# SAOUHSC_00972 (Uncharacterized protein), Staphylococcus aureus [Q2FZM8]

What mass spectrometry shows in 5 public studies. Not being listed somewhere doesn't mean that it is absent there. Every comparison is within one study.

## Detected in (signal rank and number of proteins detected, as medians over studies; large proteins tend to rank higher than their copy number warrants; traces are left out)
• cultured cells: #660 of 1500 (4 studies, 500 to 820)

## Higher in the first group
• ciprofloxacin-resistant vs ciprofloxacin-sensitive strain, both in TSB medium — ciprofloxacin-resistant Staphylococcus aureus (strain NCTC 8325 background) vs ciprofloxacin-sensitive Staphylococcus aureus (strain NCTC 8325 background) — 1.9-fold (n=3)
• monensin-resistant mutant 1 vs susceptible parent strain — Staphylococcus aureus USA300 JE2 strains grown in Mueller-Hinton broth — 1.6-fold (n=2)
• monensin-resistant mutant 3 vs susceptible parent strain — Staphylococcus aureus USA300 JE2 strains grown in Mueller-Hinton broth — 1.9-fold (n=2)

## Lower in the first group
• A549 cell infection environment vs TSB medium — ciprofloxacin-sensitive Staphylococcus aureus (strain NCTC 8325 background) — 2.1-fold (n=3)